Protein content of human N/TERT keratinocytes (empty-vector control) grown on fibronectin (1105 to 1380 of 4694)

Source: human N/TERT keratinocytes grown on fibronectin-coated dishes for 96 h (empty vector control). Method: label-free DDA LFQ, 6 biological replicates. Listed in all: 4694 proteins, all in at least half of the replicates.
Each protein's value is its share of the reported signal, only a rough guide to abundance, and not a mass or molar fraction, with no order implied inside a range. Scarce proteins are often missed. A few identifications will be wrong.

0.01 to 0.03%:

| Gene | Accession | Description |
| --- | --- | --- |
| ACOT9 | Q9Y305 | Acyl-coenzyme A thioesterase 9, mitochondrial |
| ADSL | P30566 | Adenylosuccinate lyase |
| AK4 | P27144 | Adenylate kinase 4, mitochondrial |
| AP1G1 | O43747 | AP-1 complex subunit gamma-1 |
| AP2M1 | Q96CW1 | AP-2 complex subunit mu |
| ARFIP1 | P53367 | Arfaptin-1 |
| ARHGEF1 | Q92888 | Rho guanine nucleotide exchange factor 1 |
| ARPC5L | Q9BPX5 | Actin-related protein 2/3 complex subunit 5-like protein |
| ASCC3 | Q8N3C0 | Activating signal cointegrator 1 complex subunit 3 |
| ATAD3A | Q9NVI7 | ATPase family AAA domain-containing protein 3A |
| ATAD3B | Q5T9A4 | ATPase family AAA domain-containing protein 3B |
| ATOX1 | O00244 | Copper transport protein ATOX1 |
| ATP5IF1 | Q9UII2 | ATPase inhibitor, mitochondrial |
| ATP5PF | P18859 | ATP synthase peripheral stalk subunit F6, mitochondrial |
| ATXN10 | Q9UBB4 | Ataxin-10 |
| BASP1 | P80723 | Brain acid soluble protein 1 |
| BCCIP | Q9P287 | BRCA2 and CDKN1A-interacting protein |
| BLMH | Q13867 | Bleomycin hydrolase |
| BLVRA | P53004 | Biliverdin reductase A |
| BLVRB | P30043 | Flavin reductase (NADPH) |
| BPNT1 | O95861 | 3'(2'),5'-bisphosphate nucleotidase 1 |
| BSG | P35613 | Basigin |
| BZW2 | Q9Y6E2 | eIF5-mimic protein 1 |
| CCAR1 | Q8IX12 | Cell division cycle and apoptosis regulator protein 1 |
| CCDC124 | Q96CT7 | Coiled-coil domain-containing protein 124 |
| CCDC47 | Q96A33 | PAT complex subunit CCDC47 |
| CD2AP | Q9Y5K6 | CD2-associated protein |
| CELF1 | Q92879 | CUGBP Elav-like family member 1 |
| CLINT1 | Q14677 | Clathrin interactor 1 |
| CNOT1 | A5YKK6 | CCR4-NOT transcription complex subunit 1 |
| COPG2 | Q9UBF2 | Coatomer subunit gamma-2 |
| COPS5 | Q92905 | COP9 signalosome complex subunit 5 |
| COX5B | P10606 | Cytochrome c oxidase subunit 5B, mitochondrial |
| CPNE1 | Q99829 | Copine-1 |
| CPOX | P36551 | Oxygen-dependent coproporphyrinogen-III oxidase, mitochondrial |
| CRK | P46108 | Adapter molecule crk |
| CSNK1A1/CSNK1A1L | P48729 | Casein kinase I isoform alpha |
| CSNK2B | P67870 | Casein kinase II subunit beta |
| CTSZ | Q9UBR2 | Cathepsin Z |
| CUL1 | Q13616 | Cullin-1 |
| CUL2 | Q13617 | Cullin-2 |
| CUL3 | Q13618 | Cullin-3 |
| CYB5B | O43169 | Cytochrome b5 type B |
| CYB5R1 | Q9UHQ9 | NADH-cytochrome b5 reductase 1 |
| CYRIB | Q9NUQ9 | CYFIP-related Rac1 interactor B |
| DARS2 | Q6PI48 | Aspartate--tRNA ligase, mitochondrial |
| DDX19A | Q9NUU7 | ATP-dependent RNA helicase DDX19A |
| DIS3 | Q9Y2L1 | Exosome complex exonuclease RRP44 |
| DNAJC7 | Q99615 | DnaJ homolog subfamily C member 7 |
| DNAJC8 | O75937 | DnaJ homolog subfamily C member 8 |
| DNPEP | Q9ULA0 | Aspartyl aminopeptidase |
| DPP9 | Q86TI2 | Dipeptidyl peptidase 9 |
| DPYSL5 | Q9BPU6 | Dihydropyrimidinase-related protein 5 |
| DUT | P33316 | Deoxyuridine 5'-triphosphate nucleotidohydrolase, mitochondrial |
| DYNC1LI2 | O43237 | Cytoplasmic dynein 1 light intermediate chain 2 |
| DYNLRB1 | Q9NP97 | Dynein light chain roadblock-type 1 |
| EBP | Q15125 | 3-beta-hydroxysteroid-Delta(8),Delta(7)-isomerase |
| ECH1 | Q13011 | Delta(3,5)-Delta(2,4)-dienoyl-CoA isomerase, mitochondrial |
| EFHD2 | Q96C19 | EF-hand domain-containing protein D2 |
| EIF3J | O75822 | Eukaryotic translation initiation factor 3 subunit J |
| ELAC2 | Q9BQ52 | Zinc phosphodiesterase ELAC protein 2 |
| ELP1 | O95163 | Elongator complex protein 1 |
| EMC1 | Q8N766 | ER membrane protein complex subunit 1 |
| EMG1 | Q92979 | Ribosomal RNA small subunit methyltransferase NEP1 |
| EML2 | O95834 | Echinoderm microtubule-associated protein-like 2 |
| ERLIN2 | O94905 | Erlin-2 |
| EWSR1 | Q01844 | RNA-binding protein EWS |
| FAF2 | Q96CS3 | FAS-associated factor 2 |
| FAH | P16930 | Fumarylacetoacetase |
| FBXO2 | Q9UK22 | F-box only protein 2 |
| FDXR | P22570 | NADPH:adrenodoxin oxidoreductase, mitochondrial |
| FUBP3 | Q96I24 | Far upstream element-binding protein 3 |
| FUS | P35637 | RNA-binding protein FUS |
| GALE | Q14376 | UDP-glucose 4-epimerase |
| GALNT2 | Q10471 | Polypeptide N-acetylgalactosaminyltransferase 2 |
| GALNT3 | Q14435 | Polypeptide N-acetylgalactosaminyltransferase 3 |
| GBF1 | Q92538 | Golgi-specific brefeldin A-resistance guanine nucleotide exchange factor 1 |
| GFM1 | Q96RP9 | Elongation factor G, mitochondrial |
| GMPPA | Q96IJ6 | Mannose-1-phosphate guanylyltransferase regulatory subunit alpha |
| GMPPB | Q9Y5P6 | Mannose-1-phosphate guanylyltransferase catalytic subunit beta |
| GNL3 | Q9BVP2 | Guanine nucleotide-binding protein-like 3 |
| GNPNAT1 | Q96EK6 | Glucosamine 6-phosphate N-acetyltransferase |
| GOLGB1 | Q14789 | Golgin subfamily B member 1 |
| GOPC | Q9HD26 | Golgi-associated PDZ and coiled-coil motif-containing protein |
| GRSF1 | Q12849 | G-rich sequence factor 1 |
| GSR | P00390 | Glutathione reductase, mitochondrial |
| GSTK1 | Q9Y2Q3 | Glutathione S-transferase kappa 1 |
| HACD3 | Q9P035 | Very-long-chain (3R)-3-hydroxyacyl-CoA dehydratase 3 |
| HAT1 | O14929 | Histone acetyltransferase type B catalytic subunit |
| HCFC1 | P51610 | Host cell factor 1 |
| HCLS1 | P14317 | Hematopoietic lineage cell-specific protein |
| HMGB2 | P26583 | High mobility group protein B2 |
| HSPBP1 | Q9NZL4 | Hsp70-binding protein 1 |
| IDH2 | P48735 | Isocitrate dehydrogenase [NADP], mitochondrial |
| IDH3A | P50213 | Isocitrate dehydrogenase [NAD] subunit alpha, mitochondrial |
| IFIT3 | O14879 | Interferon-induced protein with tetratricopeptide repeats 3 |
| IKBIP | Q70UQ0 | Inhibitor of nuclear factor kappa-B kinase-interacting protein |
| IL18 | Q14116 | Interleukin-18 |
| ILK | Q13418 | Scaffold protein ILK |
| IPO8 | O15397 | Importin-8 |
| IRF6 | O14896 | Interferon regulatory factor 6 |
| ITPA | Q9BY32 | Inosine triphosphate pyrophosphatase |
| KCTD12 | Q96CX2 | BTB/POZ domain-containing protein KCTD12 |
| KLC1 | Q07866 | Kinesin light chain 1 |
| KPNA1 | P52294 | Importin subunit alpha-5 |
| KPNA4 | O00629 | Importin subunit alpha-3 |
| KRT1 | P04264 | Keratin, type II cytoskeletal 1 |
| LAMB1 | P07942 | Laminin subunit beta-1 |
| LANCL1 | O43813 | Glutathione S-transferase LANCL1 |
| LPP | Q93052 | Lipoma-preferred partner |
| LUZP1 | Q86V48 | Leucine zipper protein 1 |
| LYAR | Q9NX58 | Cell growth-regulating nucleolar protein |
| MAT2B | Q9NZL9 | Methionine adenosyltransferase 2 subunit beta |
| MCMBP | Q9BTE3 | Mini-chromosome maintenance complex-binding protein |
| MICALL1 | Q8N3F8 | MICAL-like protein 1 |
| MMS19 | Q96T76 | MMS19 nucleotide excision repair protein homolog |
| MOGS | Q13724 | Mannosyl-oligosaccharide glucosidase |
| MRPS22 | P82650 | Small ribosomal subunit protein mS22 |
| MRTO4 | Q9UKD2 | mRNA turnover protein 4 homolog |
| MTA2 | O94776 | Metastasis-associated protein MTA2 |
| MTCH2 | Q9Y6C9 | Mitochondrial carrier homolog 2 |
| MTHFD1L | Q6UB35 | Monofunctional C1-tetrahydrofolate synthase, mitochondrial |
| MTHFD2 | P13995 | Bifunctional methylenetetrahydrofolate dehydrogenase/cyclohydrolase, mitochondrial |
| MYO1D | O94832 | Unconventional myosin-Id |
| MYO6 | Q9UM54 | Unconventional myosin-VI |
| NAE1 | Q13564 | NEDD8-activating enzyme E1 regulatory subunit |
| NAXE | Q8NCW5 | NAD(P)H-hydrate epimerase |
| NCAPD2 | Q15021 | Condensin complex subunit 1 |
| NCBP1 | Q09161 | Nuclear cap-binding protein subunit 1 |
| NCLN | Q969V3 | BOS complex subunit NCLN |
| NDRG3 | Q9UGV2 | Protein NDRG3 |
| NDUFS2 | O75306 | NADH dehydrogenase [ubiquinone] iron-sulfur protein 2, mitochondrial |
| NDUFS3 | O75489 | NADH dehydrogenase [ubiquinone] iron-sulfur protein 3, mitochondrial |
| NHERF1 | O14745 | Na(+)/H(+) exchange regulatory cofactor NHE-RF1 |
| NLN | Q9BYT8 | Neurolysin, mitochondrial |
| NNMT | P40261 | Nicotinamide N-methyltransferase |
| NOSIP | Q9Y314 | Nitric oxide synthase-interacting protein |
| NPLOC4 | Q8TAT6 | Nuclear protein localization protein 4 homolog |
| NRBP1 | Q9UHY1 | Nuclear receptor-binding protein |
| NT5E | P21589 | 5'-nucleotidase |
| NUCB1 | Q02818 | Nucleobindin-1 |
| NUDCD1 | Q96RS6 | NudC domain-containing protein 1 |
| NUDT21 | O43809 | Cleavage and polyadenylation specificity factor subunit 5 |
| NUP133 | Q8WUM0 | Nuclear pore complex protein Nup133 |
| NUP54 | Q7Z3B4 | Nucleoporin p54 |
| NUP98 | P52948 | Nuclear pore complex protein Nup98-Nup96 |
| OAS2 | P29728 | 2'-5'-oligoadenylate synthase 2 |
| OCIAD1 | Q9NX40 | OCIA domain-containing protein 1 |
| OCIAD2 | Q56VL3 | OCIA domain-containing protein 2 |
| OSBP | P22059 | Oxysterol-binding protein 1 |
| OXCT1 | P55809 | Succinyl-CoA:3-ketoacid coenzyme A transferase 1, mitochondrial |
| P4HA2 | O15460 | Prolyl 4-hydroxylase subunit alpha-2 |
| PACSIN2 | Q9UNF0 | Protein kinase C and casein kinase substrate in neurons protein 2 |
| PCNP | Q8WW12 | PEST proteolytic signal-containing nuclear protein |
| PDAP1 | Q13442 | 28 kDa heat- and acid-stable phosphoprotein |
| PDCD6 | O75340 | Programmed cell death protein 6 |
| PDLIM4 | P50479 | PDZ and LIM domain protein 4 |
| PDS5A | Q29RF7 | Sister chromatid cohesion protein PDS5 homolog A |
| PEA15 | Q15121 | Astrocytic phosphoprotein PEA-15 |
| PFDN1 | O60925 | Prefoldin subunit 1 |
| PFDN2 | Q9UHV9 | Prefoldin subunit 2 |
| PFDN5 | Q99471 | Prefoldin subunit 5 |
| PGLS | O95336 | 6-phosphogluconolactonase |
| PGRMC1 | O00264 | Membrane-associated progesterone receptor component 1 |
| PITRM1 | Q5JRX3 | Presequence protease, mitochondrial |
| PLAA | Q9Y263 | Phospholipase A-2-activating protein |
| PMPCA | Q10713 | Mitochondrial-processing peptidase subunit alpha |
| PNN | Q9H307 | Pinin |
| POLR2B | P30876 | DNA-directed RNA polymerase II subunit RPB2 |
| POR | P16435 | NADPH--cytochrome P450 reductase |
| PPP1R12A | O14974 | Protein phosphatase 1 regulatory subunit 12A |
| PPP6R2 | O75170 | Serine/threonine-protein phosphatase 6 regulatory subunit 2 |
| PSMD10 | O75832 | 26S proteasome non-ATPase regulatory subunit 10 |
| PSPC1 | Q8WXF1 | Paraspeckle component 1 |
| PTMA | P06454 | Prothymosin alpha |
| PTPA | Q15257 | Serine/threonine-protein phosphatase 2A activator |
| RAB10 | P61026 | Ras-related protein Rab-10 |
| RAB18 | Q9NP72 | Ras-related protein Rab-18 |
| RAB1B | Q9H0U4 | Ras-related protein Rab-1B |
| RAB21 | Q9UL25 | Ras-related protein Rab-21 |
| RAB3GAP1 | Q15042 | Rab3 GTPase-activating protein catalytic subunit |
| RAB3GAP2 | Q9H2M9 | Rab3 GTPase-activating protein non-catalytic subunit |
| RABGGTA | Q92696 | Geranylgeranyl transferase type-2 subunit alpha |
| RAC2 | P15153 | Ras-related C3 botulinum toxin substrate 2 |
| RAD50 | Q92878 | DNA repair protein RAD50 |
| RAE1 | P78406 | mRNA export factor RAE1 |
| RAP1B/RAP1BL | P61224 | Ras-related protein Rap-1b |
| RBM3 | P98179 | RNA-binding protein 3 |
| RBM8A | Q9Y5S9 | RNA-binding protein 8A |
| REEP5 | Q00765 | Receptor expression-enhancing protein 5 |
| RPA1 | P27694 | Replication protein A 70 kDa DNA-binding subunit |
| RPL38 | P63173 | Large ribosomal subunit protein eL38 |
| RPRD1B | Q9NQG5 | Regulation of nuclear pre-mRNA domain-containing protein 1B |
| RPS29 | P62273 | Small ribosomal subunit protein uS14 |
| RSU1 | Q15404 | Ras suppressor protein 1 |
| S100A13 | Q99584 | Protein S100-A13 |
| SARG | Q9BW04 | Specifically androgen-regulated gene protein |
| SARNP | P82979 | SAP domain-containing ribonucleoprotein |
| SCARB2 | Q14108 | Lysosome membrane protein 2 |
| SCFD1 | Q8WVM8 | Sec1 family domain-containing protein 1 |
| SCRN1 | Q12765 | Secernin-1 |
| SEC16A | O15027 | Protein transport protein Sec16A |
| SEC22B | O75396 | Vesicle-trafficking protein SEC22b |
| SEC23IP | Q9Y6Y8 | SEC23-interacting protein |
| SEC24D | O94855 | Protein transport protein Sec24D |
| SEC63 | Q9UGP8 | Translocation protein SEC63 homolog |
| SEPTIN10 | Q9P0V9 | Septin-10 |
| SEPTIN8 | Q92599 | Septin-8 |
| SGTA | O43765 | Small glutamine-rich tetratricopeptide repeat-containing protein alpha |
| SH3GL1 | Q99961 | Endophilin-A2 |
| SKIC8 | Q9GZS3 | Superkiller complex protein 8 |
| SLC25A13 | Q9UJS0 | Electrogenic aspartate/glutamate antiporter SLC25A13, mitochondrial |
| SLFN5 | Q08AF3 | Schlafen family member 5 |
| SMC1A | Q14683 | Structural maintenance of chromosomes protein 1A |
| SMC2 | O95347 | Structural maintenance of chromosomes protein 2 |
| SMC3 | Q9UQE7 | Structural maintenance of chromosomes protein 3 |
| SMC4 | Q9NTJ3 | Structural maintenance of chromosomes protein 4 |
| SMU1 | Q2TAY7 | WD40 repeat-containing protein SMU1 |
| SNCA | P37840 | Alpha-synuclein |
| SNRPA1 | P09661 | U2 small nuclear ribonucleoprotein A' |
| SNRPC | P09234 | U1 small nuclear ribonucleoprotein C |
| SNX1 | Q13596 | Sorting nexin-1 |
| SNX2 | O60749 | Sorting nexin-2 |
| SRC | P12931 | Proto-oncogene tyrosine-protein kinase Src |
| SRPRA | P08240 | Signal recognition particle receptor subunit alpha |
| SRSF10 | Q5JRI1 | Serine/arginine-rich splicing factor 10 |
| SRSF6 | Q13247 | Serine/arginine-rich splicing factor 6 |
| SRSF9 | Q13242 | Serine/arginine-rich splicing factor 9 |
| STAT3 | P40763 | Signal transducer and activator of transcription 3 |
| STT3B | Q8TCJ2 | Dolichyl-diphosphooligosaccharide--protein glycosyltransferase subunit STT3B |
| STXBP2 | Q15833 | Syntaxin-binding protein 2 |
| SUCLA2 | Q9P2R7 | Succinate--CoA ligase [ADP-forming] subunit beta, mitochondrial |
| SUCLG2 | Q96I99 | Succinate--CoA ligase [GDP-forming] subunit beta, mitochondrial |
| SUMO2 | P61956 | Small ubiquitin-related modifier 2 |
| SURF4 | O15260 | Surfeit locus protein 4 |
| TBL1XR1 | Q9BZK7 | F-box-like/WD repeat-containing protein TBL1XR1 |
| TBL3 | Q12788 | Transducin beta-like protein 3 |
| TECR | Q9NZ01 | Very-long-chain enoyl-CoA reductase |
| THOC3 | Q96J01 | THO complex subunit 3 |
| TIAL1 | Q01085 | Nucleolysin TIAR |
| TIGAR | Q9NQ88 | Fructose-2,6-bisphosphatase TIGAR |
| TM9SF3 | Q9HD45 | Transmembrane 9 superfamily member 3 |
| TMED2 | Q15363 | Transmembrane emp24 domain-containing protein 2 |
| TMED7 | Q9Y3B3 | Transmembrane emp24 domain-containing protein 7 |
| TMED9 | Q9BVK6 | Transmembrane emp24 domain-containing protein 9 |
| TNS4 | Q8IZW8 | Tensin-4 |
| TOMM34 | Q15785 | Mitochondrial import receptor subunit TOM34 |
| TOMM40 | O96008 | Mitochondrial import receptor subunit TOM40 homolog |
| TOR1AIP1 | Q5JTV8 | Torsin-1A-interacting protein 1 |
| TPM1 | P09493 | Tropomyosin alpha-1 chain |
| TUBB3 | Q13509 | Tubulin beta-3 chain |
| TUBG1/TUBG2 | P23258 | Tubulin gamma-1 chain |
| U2AF1 | Q01081 | Splicing factor U2AF 35 kDa subunit |
| U2SURP | O15042 | U2 snRNP-associated SURP motif-containing protein |
| UBA3 | Q8TBC4 | NEDD8-activating enzyme E1 catalytic subunit |
| UBA52 | P62987 | Ubiquitin-ribosomal protein eL40 fusion protein |
| UBE2C | O00762 | Ubiquitin-conjugating enzyme E2 C |
| UBE2K | P61086 | Ubiquitin-conjugating enzyme E2 K |
| UBE2M | P61081 | NEDD8-conjugating enzyme Ubc12 |
| UCHL5 | Q9Y5K5 | Ubiquitin carboxyl-terminal hydrolase isozyme L5 |
| UFM1 | P61960 | Ubiquitin-fold modifier 1 |
| UQCRFS1/UQCRFS1P1 | P47985 | Cytochrome b-c1 complex subunit Rieske, mitochondrial |
| USP10 | Q14694 | Ubiquitin carboxyl-terminal hydrolase 10 |
| USP9X | Q93008 | Ubiquitin carboxyl-terminal hydrolase 9X |
| VAMP3 | Q15836 | Vesicle-associated membrane protein 3 |
| VBP1 | P61758 | Prefoldin subunit 3 |
| WDR12 | Q9GZL7 | Ribosome biogenesis protein WDR12 |
| WDR36 | Q8NI36 | WD repeat-containing protein 36 |
| WDR43 | Q15061 | WD repeat-containing protein 43 |
| WDR77 | Q9BQA1 | Methylosome protein WDR77 |
| XDH | P47989 | Xanthine dehydrogenase/oxidase |
| XPNPEP1 | Q9NQW7 | Xaa-Pro aminopeptidase 1 |
| XPO5 | Q9HAV4 | Exportin-5 |
| XPOT | O43592 | Exportin-T |
| YARS2 | Q9Y2Z4 | Tyrosine--tRNA ligase, mitochondrial |
| ZMPSTE24 | O75844 | CAAX prenyl protease 1 homolog |